**SFXN1 – Sideroflexin-1, Homo sapiens (entries 1 to 293 of 1175)**

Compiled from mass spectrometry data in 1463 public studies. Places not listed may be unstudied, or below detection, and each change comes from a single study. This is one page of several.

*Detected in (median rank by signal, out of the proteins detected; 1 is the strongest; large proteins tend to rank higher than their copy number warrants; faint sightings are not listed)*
CA1 region of hippocampus: no. 71 of 5300 (1 study)
PEO1 cells: no. 120 of 6300 (1 study)
CD4+ CAR-T cells: no. 120 of 5100 (1 study)
induced hepatocytes: no. 130 of 5900 (1 study)
prostate tumor orthograft (Homo sapiens with Mus musculus): no. 120 of 3000 (1 study)
OV231 cells: no. 190 of 7200 (1 study)
Flp-In T-REx 293 cells: no. 210 of 8300 (1 study)
intestinal organoid monolayers (Homo sapiens with microbial community): no. 220 of 6300 (1 study)
CD8+ CAR-T cells: no. 220 of 6400 (1 study)
entorhinal cortex: no. 190 of 4800 (1 study)
patient-derived tumoroids: no. 230 of 6600 (1 study)
HBLAK cells: no. 140 of 2400 (1 study)
kidney tubules: no. 210 of 5000 (1 study)
prostate cancer organoids: no. 250 of 7100 (1 study)
CD4+ T cells: no. 160 of 2700 (5 studies, 37 to 570)
MEG-01 cells: no. 270 of 7300 (2 studies, 140 to 410)
MKN45 cells: no. 160 of 2400 (1 study)
sensorimotor cortex: no. 190 of 3200 (1 study)
PSN1 cells: no. 320 of 8900 (1 study)
differentiated neurons: no. 190 of 3200 (1 study)
gingival epithelial cells: no. 120 of 1100 (1 study)
HEK293T cells (Homo sapiens with Severe acute respiratory syndrome coronavirus 2): no. 250 of 5200 (1 study)
bile duct: no. 240 of 4600 (1 study)
hippocampal graft (Homo sapiens with Mus musculus): no. 300 of 7600 (1 study)
medulloblastoma tumor: no. 320 of 8300 (1 study)
HEK293 Flp-In cells: no. 320 of 8400 (1 study)
temporal cortex: no. 250 of 4800 (2 studies, 200 to 290)
DKFZ-BT66 cells: no. 270 of 5700 (1 study)
iPSC-derived endothelial cells: no. 300 of 6700 (1 study)
intestinal epithelial cell monolayers: no. 280 of 5500 (1 study)
middle temporal gyrus: no. 220 of 3200 (1 study)
cholangiocytes: no. 350 of 7500 (1 study)
KM12SM cells: no. 340 of 6700 (1 study)
primary hepatocytes: no. 300 of 4900 (3 studies, 210 to 360)
ERα-CALUX cells: no. 300 of 4700 (1 study)
dentate gyrus: no. 300 of 4900 (1 study)
T-REx-293 cells: no. 360 of 7100 (2 studies, 270 to 460)
perirhinal cortex: no. 320 of 4900 (1 study)
T cells: no. 280 of 3700 (7 studies, 190 to 610)
brain: no. 300 of 4300 (6 studies, 150 to 530)
HEK293A cells: no. 300 of 4400 (1 study)
NUGC-4 cells: no. 220 of 2300 (1 study)
KM12C cells: no. 380 of 6800 (1 study)
substantia nigra: no. 270 of 3200 (4 studies, 110 to 500)
QBI-293 cells: no. 400 of 7000 (1 study)
HEL cells: no. 360 of 5500 (1 study)
neural stem cells: no. 440 of 8400 (2 studies, 400 to 480)
2-cell embryo: no. 380 of 6100 (1 study)
SK-MEL-28 cells: no. 410 of 7000 (2 studies, 240 to 570)
induced neurons: no. 370 of 5900 (5 studies, 290 to 1900)
differentiated neural progenitor cells: no. 380 of 5900 (1 study)
Merkel cell carcinoma xenograft tumor (Homo sapiens with Mus musculus): no. 520 of 11000 (1 study)
neurons: no. 380 of 5800 (1 study)
prostate cancer cells: no. 440 of 7100 (3 studies, 290 to 580)
double-positive cells: no. 400 of 5800 (1 study)
BT12 cells: no. 260 of 2400 (1 study)
IMR-90 cells: no. 460 of 7500 (1 study)
naive T cells: no. 400 of 5400 (1 study)
liver: no. 370 of 4700 (21 studies, middle half 310 to 460)
CD8+ T cell clones: no. 290 of 2800 (1 study)
pancreatic cancer cells: no. 430 of 6300 (3 studies, 420 to 1500)
prefrontal cortex: no. 390 of 5000 (2 studies, 220 to 560)
cultured adipocytes: no. 420 of 6000 (1 study)
germinal vesicle oocytes: no. 430 of 6000 (1 study)
H4 cells: no. 400 of 5100 (1 study)
1411H cells: no. 250 of 2100 (1 study)
telencephalic organoids: no. 430 of 5900 (1 study)
LPS141 cells: no. 460 of 6600 (1 study)
HMy2.C1R cells: no. 500 of 7700 (1 study)
143B cells: no. 380 of 4500 (1 study)
HEK293T cells (Homo sapiens with Human immunodeficiency virus 2): no. 160 of 820 (1 study)
cortical organoids: no. 400 of 4800 (5 studies, 280 to 460)
LS1034 cells: no. 510 of 7900 (1 study)
cerebellum: no. 350 of 3700 (5 studies, 300 to 520)
memory T cells: no. 430 of 5500 (1 study)
enteroids: no. 460 of 6300 (1 study)
LNCaP cells: no. 410 of 5000 (8 studies, middle half 370 to 440)
iPSC-derived midbrain dopaminergic neurons: no. 480 of 6800 (2 studies, 480 to 490)
hippocampus: no. 380 of 4100 (4 studies, 75 to 430)
kidney cortex: no. 410 of 4600 (2 studies, 270 to 540)
Calu-3 cells: no. 520 of 7400 (2 studies, 480 to 560)
LX-2 cells: no. 520 of 7300 (2 studies, 420 to 610)
jejunal enteroids: no. 500 of 6700 (1 study)
placenta barrier model: no. 510 of 7000 (1 study)
CuFi-5 cells: no. 370 of 3700 (1 study)
hepatocytes: no. 360 of 3500 (7 studies, 200 to 670)
SW1463 cells: no. 570 of 8600 (1 study)
brainstem: no. 390 of 4000 (1 study)
LS180 cells: no. 650 of 11000 (1 study)
occipital cortex: no. 380 of 3800 (1 study)
OV81.2 cells: no. 530 of 7200 (1 study)
H441 cells: no. 540 of 7600 (3 studies, 440 to 890)
HMC3 cells: no. 560 of 8100 (2 studies, 430 to 690)
iPSC-derived dopaminergic neurons: no. 590 of 8800 (1 study)
craniopharyngioma: no. 380 of 3600 (1 study)
induced regulatory T cells: no. 380 of 3500 (1 study)
QH cells: no. 380 of 3500 (1 study)
BT-20 cells: no. 500 of 6000 (2 studies, 330 to 660)
motor cortex: no. 360 of 3000 (1 study)
HSMM-C3 cells: no. 410 of 4100 (1 study)
liver spheroids: no. 390 of 3700 (2 studies, 270 to 510)
LGG275 astrocytoma cells: no. 470 of 5300 (1 study)
bladder cancer cell lines: no. 450 of 4900 (1 study)
Huh7 cells (Homo sapiens with MERS coronavirus): no. 540 of 6900 (1 study)
CD8+ T cells: no. 320 of 2400 (4 studies, 180 to 410)
BLM cells: no. 580 of 7700 (1 study)
1321N1 cells: no. 690 of 11000 (1 study)
chorionic villi: no. 220 of 1100 (2 studies, 200 to 250)
pericytes: no. 540 of 6500 (1 study)
premotor cortex: no. 400 of 3700 (1 study)
placental villi (Homo sapiens with Zika virus): no. 380 of 3200 (1 study)
OECM-1 cells: no. 550 of 6700 (1 study)
TT cells: no. 610 of 8100 (1 study)
hepatocyte spheroids: no. 380 of 3200 (3 studies, 300 to 430)
cerebral cortex: no. 460 of 4600 (6 studies, 250 to 570)
Huh7 xenograft tumor (Homo sapiens with Mus musculus): no. 450 of 4400 (1 study)
placental villi: no. 390 of 3200 (1 study)
Flp-In 293 cells: no. 610 of 7700 (1 study)
medulloblastoma: no. 610 of 7700 (2 studies, 310 to 910)
cultured cancer cells: no. 640 of 8300 (1 study)
A549 cells (Homo sapiens with Human adenovirus C serotype 5): no. 520 of 5600 (1 study)
HEK293 cells: no. 520 of 5400 (53 studies, middle half 380 to 670)
temporal artery: no. 450 of 4200 (1 study)
DKFZ-BT40 cells: no. 530 of 5600 (1 study)
NCI-H292 cells: no. 320 of 2000 (1 study)
293T cells (Homo sapiens with Severe acute respiratory syndrome coronavirus 2): no. 620 of 7600 (1 study)
HEK293T cells: no. 500 of 5100 (48 studies, middle half 320 to 660)
glioma stem cells: no. 600 of 7000 (3 studies, 460 to 720)
iPSC-derived cardiac cells: no. 590 of 6800 (1 study)
iPSC-derived cardiomyocytes: no. 490 of 4600 (8 studies, middle half 330 to 590)
KG-1a cells: no. 560 of 6000 (1 study)
UMRC-2 cells: no. 360 of 2400 (1 study)
jejunal enterocytes: no. 580 of 6200 (1 study)
iPSC-derived cortical neurons: no. 540 of 5500 (2 studies, 460 to 630)
LP-1 cells: no. 660 of 8100 (1 study)
activated CD4+ T cells: no. 430 of 3400 (1 study)
CD3+ T cells: no. 410 of 3100 (1 study)
SK-N-BE(2)-C cells: no. 510 of 4700 (1 study)
ACH-3P cells: no. 380 of 2600 (1 study)
kidney tubulointerstitium: no. 610 of 6800 (1 study)
OKF6/TERT1 cells: no. 480 of 4100 (1 study)
brainstem organoids: no. 420 of 3000 (1 study)
RD cells: no. 670 of 7700 (2 studies, 360 to 980)
KYSE-270 cells: no. 690 of 8300 (1 study)
parietal cortex: no. 460 of 3700 (1 study)
Calu-3 cells (Homo sapiens with Severe acute respiratory syndrome coronavirus 2): no. 660 of 7400 (4 studies, 570 to 1100)
KG-1 cells: no. 600 of 6000 (1 study)
SW480 cells: no. 620 of 6500 (9 studies, middle half 540 to 760)
HepG2 cells: no. 590 of 5800 (21 studies, middle half 420 to 870)
UPMD2 cells: no. 440 of 3200 (1 study)
stem cell-derived cardiomyocyte aggregates: no. 490 of 4000 (1 study)
mobilized peripheral blood CD34+ cells: no. 710 of 8300 (1 study)
olfactory bulb: no. 430 of 3000 (2 studies, 340 to 510)
occipital artery: no. 500 of 4200 (1 study)
NCI-H660 cells: no. 760 of 9500 (1 study)
temporal lobe: no. 480 of 3800 (1 study)
trophoblast stem cells: no. 570 of 5200 (2 studies, 540 to 600)
kidney: no. 410 of 2700 (10 studies, middle half 300 to 520)
cardiac microtissue: no. 460 of 3300 (1 study)
bone marrow mesenchymal progenitor cells: no. 470 of 3500 (1 study)
liver metastasis: no. 670 of 7000 (1 study)
UPMM2 cells: no. 440 of 3000 (1 study)
iPSC-derived astrocytes: no. 660 of 6800 (4 studies, 380 to 880)
neural progenitor cells: no. 650 of 6500 (4 studies, 450 to 1000)
MelJuSo cells: no. 580 of 5000 (2 studies, 500 to 650)
conventional CD4+ T cells: no. 440 of 3000 (1 study)
pericytes (Homo sapiens with Human immunodeficiency virus 1 with Severe acute respiratory syndrome coronavirus 2): no. 660 of 6500 (1 study)
bone marrow mesenchymal stem cells: no. 510 of 4000 (3 studies, 49 to 1200)
cardiac organoids: no. 590 of 5200 (2 studies, 280 to 900)
OMM2.3 cells: no. 470 of 3300 (1 study)
hepatocyte-like cells: no. 470 of 3300 (1 study)
293T cells: no. 600 of 5400 (2 studies)
MCF7 cells: no. 530 of 4200 (36 studies, middle half 390 to 810)
SUM159PT cells: no. 610 of 5600 (6 studies, 420 to 1900)
HFF-1 cells (Homo sapiens with Human betaherpesvirus 5): no. 590 of 5100 (1 study)
SaOS-2 cells: no. 610 of 5400 (2 studies, 360 to 860)
VM-Cub-1 cells: no. 410 of 2400 (1 study)
Huh7 cells: no. 680 of 6500 (14 studies, middle half 460 to 800)
neuroepithelial stem cells: no. 480 of 3200 (1 study)
SU.86.86 cells: no. 750 of 7900 (1 study)
hepatic stellate cells: no. 670 of 6400 (1 study)
iPSC-derived neurons: no. 690 of 6800 (6 studies, 460 to 1900)
frontal cortex: no. 510 of 3700 (5 studies, 340 to 2100)
SF188 cells: no. 440 of 2800 (1 study)
Caco-2 cells: no. 570 of 4500 (7 studies, 380 to 3200)
blastocyst: no. 650 of 5800 (1 study)
HT-29 cells: no. 730 of 7100 (6 studies, 300 to 870)
microglia: no. 730 of 7200 (1 study)
HL-60 cells: no. 580 of 4600 (6 studies, 380 to 2300)
AGS cells: no. 620 of 5300 (3 studies, 520 to 760)
K562 cells: no. 660 of 5900 (23 studies, middle half 520 to 1200)
frontal lobe: no. 470 of 3000 (1 study)
Ewing sarcoma cells: no. 740 of 7300 (1 study)
endothelial colony forming cells: no. 790 of 8300 (1 study)
LM3 cells: no. 630 of 5300 (1 study)
PLB-985 cells: no. 670 of 5900 (1 study)
SK-N-BE(2) cells: no. 710 of 6600 (2 studies, 500 to 910)
H4 neuroglioma cells: no. 510 of 3500 (1 study)
A549 cells: no. 690 of 6200 (30 studies, middle half 560 to 880)
A549-ACE2 cells (Homo sapiens with Severe acute respiratory syndrome coronavirus 2): no. 670 of 5700 (3 studies, 670 to 1500)
AML cells: no. 680 of 5800 (4 studies, 450 to 1500)
pluripotent stem cell-derived neurons: no. 570 of 4100 (1 study)
RH36 cells: no. 580 of 4300 (1 study)
NCI-H2030 cells: no. 670 of 5600 (2 studies, 610 to 730)
VL-17A cells: no. 700 of 6100 (1 study)
A1847 cells: no. 600 of 4400 (1 study)
SIG-M5 cells: no. 690 of 5800 (1 study)
CaOV3 cells: no. 640 of 5000 (1 study)
SCaBER cells: no. 670 of 5400 (1 study)
amygdala: no. 380 of 1700 (1 study)
OPM-2 cells: no. 820 of 8100 (1 study)
pericytes (Homo sapiens with Severe acute respiratory syndrome coronavirus 2): no. 730 of 6500 (1 study)
hepatic progenitor cells: no. 530 of 3400 (1 study)
adrenal gland: no. 720 of 6300 (3 studies, 520 to 810)
A549 cells (Homo sapiens with Influenza A virus): no. 770 of 7100 (4 studies, 590 to 820)
Huh7 cells (Homo sapiens with SARS coronavirus): no. 740 of 6500 (1 study)
Huh1 cells: no. 700 of 5900 (2 studies, 680 to 720)
MKL-1 cells (Homo sapiens with Merkel cell polyomavirus): no. 580 of 3900 (1 study)
MCF10A cells: no. 540 of 3400 (11 studies, middle half 460 to 610)
MCF7 and T47D cells: no. 800 of 7400 (1 study)
induced pluripotent stem cells: no. 770 of 7000 (20 studies, middle half 630 to 1000)
PeTa cells: no. 560 of 3700 (1 study)
brain organoids (Homo sapiens with Oropouche virus): no. 670 of 5200 (1 study)
epidermal keratinocytes: no. 500 of 2900 (3 studies, 470 to 2600)
U251 cells: no. 690 of 5400 (3 studies, 590 to 1100)
GAMG cells: no. 780 of 7000 (2 studies, 770 to 790)
A549-ACE2 cells: no. 700 of 5700 (3 studies, 680 to 1400)
HCC1937 cells: no. 600 of 4100 (1 study)
PNT1A cells: no. 680 of 5300 (1 study)
H460 cells: no. 650 of 4800 (2 studies, 530 to 760)
cortical neurons: no. 440 of 2200 (1 study)
SW480 and SW620 cells: no. 570 of 3700 (1 study)
LS174T cells: no. 650 of 4700 (2 studies, 380 to 920)
neural stem cell spheroids: no. 480 of 2600 (1 study)
astrocytes (Homo sapiens with Human immunodeficiency virus 1 with Severe acute respiratory syndrome coronavirus 2): no. 710 of 5600 (1 study)
regulatory T cells: no. 530 of 3100 (1 study)
NUGC cells: no. 450 of 2200 (1 study)
OVCAR-3 cells: no. 810 of 7300 (3 studies, 360 to 940)
HCC827 cells: no. 640 of 4500 (2 studies, 440 to 840)
A549-ACE2 cells (Homo sapiens with Severe acute respiratory syndrome-related coronavirus): no. 720 of 5700 (1 study)
chronic lymphocytic leukemia cells: no. 590 of 3800 (3 studies, 350 to 650)
synovial fibroblasts: no. 740 of 6000 (1 study)
gastric cancer cell lines: no. 840 of 7500 (1 study)
Huh7 cells (Homo sapiens with Severe acute respiratory syndrome coronavirus 2): no. 740 of 5900 (2 studies, 650 to 830)
glioblastoma stem cells: no. 520 of 2900 (2 studies, 190 to 860)
brain endothelial cells: no. 890 of 8500 (1 study)
MKN cells: no. 460 of 2200 (1 study)
OCI-AML2 cells: no. 700 of 5200 (2 studies, 530 to 880)
lung endothelial cells: no. 900 of 8500 (1 study)
pancreatic duct-like organoids: no. 700 of 5200 (2 studies, 580 to 820)
bronchial epithelial cells: no. 590 of 3700 (3 studies, 520 to 1000)
Patu-T cells: no. 510 of 2800 (1 study)
brain parenchyma: no. 230 of 570 (1 study)
HFE145 cells: no. 480 of 2400 (1 study)
intrahepatic cholangiocarcinoma cell lines: no. 500 of 2700 (1 study)
skin tumor: no. 790 of 6500 (1 study)
HCT116 cells: no. 700 of 5100 (34 studies, middle half 570 to 920)
Huh7 cells (Homo sapiens with Dengue virus): no. 420 of 1800 (1 study)
SH-SY5Y cells: no. 830 of 7100 (15 studies, middle half 720 to 1100)
OMM2.5 cells: no. 570 of 3400 (1 study)
MDA-MB-415 cells: no. 630 of 4000 (1 study)
lentoid bodies: no. 920 of 8700 (1 study)
DU145 cells: no. 780 of 6200 (2 studies, 760 to 800)
lymphoblastoid cells: no. 600 of 3600 (2 studies, 400 to 790)
A549 cells (Homo sapiens with Influenza B virus): no. 730 of 5300 (1 study)
RPMI-8226 cells: no. 700 of 4900 (3 studies, 450 to 870)
UPMM3 cells: no. 570 of 3200 (1 study)
retina: no. 640 of 4100 (2 studies, 600 to 670)
liver endothelial cells: no. 920 of 8400 (1 study)
IMR-32 cells: no. 560 of 3200 (1 study)
high-grade glioma: no. 590 of 3500 (2 studies, 500 to 690)
GSC456 glioblastoma stem cells: no. 840 of 7000 (1 study)
trophectoderm stem cells: no. 550 of 3000 (1 study)
astrocytes (Homo sapiens with Severe acute respiratory syndrome coronavirus 2): no. 750 of 5600 (1 study)
SEM cells: no. 910 of 8100 (1 study)
cerebral organoids: no. 740 of 5400 (9 studies, middle half 430 to 1100)
ventricular zone: no. 510 of 2600 (1 study)
CHLA-266 cells: no. 530 of 2700 (1 study)
PC-3 cells: no. 770 of 5800 (10 studies, middle half 700 to 970)
hESC-derived organoids: no. 860 of 7200 (1 study)
pancreatic tumor epithelium: no. 570 of 3200 (1 study)
A375 cells: no. 780 of 5900 (14 studies, middle half 700 to 900)
blood outgrowth endothelial cells: no. 930 of 8300 (1 study)
heart left ventricle: no. 670 of 4300 (4 studies, 650 to 1500)
KM12L4a cells: no. 770 of 5600 (1 study)
endothelial cells: no. 530 of 2700 (2 studies, 400 to 660)
Mono-Mac-6 cells: no. 790 of 6000 (1 study)
DAOY cells: no. 790 of 5900 (2 studies, 760 to 820)
A2780 cells: no. 800 of 6100 (4 studies, 580 to 960)
MIA PaCa-2 cells: no. 730 of 5100 (13 studies, middle half 440 to 960)
HepAD38 cells: no. 680 of 4400 (1 study)
HT-1080 cells: no. 730 of 5000 (5 studies, 650 to 1600)
kidney endothelial cells: no. 950 of 8500 (1 study)